**cwlS (D-gamma-glutamyl-meso-diaminopimelic acid endopeptidase CwlS), Bacillus subtilis**

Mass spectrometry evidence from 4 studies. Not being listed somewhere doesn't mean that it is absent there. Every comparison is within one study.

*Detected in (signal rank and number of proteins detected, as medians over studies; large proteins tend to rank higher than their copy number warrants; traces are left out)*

- cultured cells [#680 of 1600 (2 studies, 670 to 690)]
- pellicle biofilm [#1300 of 2500 (1 study)]

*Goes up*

- Bacillus subtilis cultures grown in LB medium at 37 °C; 60 min at 54 °C vs before heat shock, wild type: 3× (n=3)

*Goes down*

- Bacillus subtilis strain 168 (KM0) cells grown in mineral salt medium; 75 g/L surfactin (10 min) vs untreated: 2.6× (n=3)
- Bacillus subtilis cultures grown in LB medium at 37 °C; ymcA deletion vs wild type, 60 min after shift to 54 °C: 3.1× (n=3)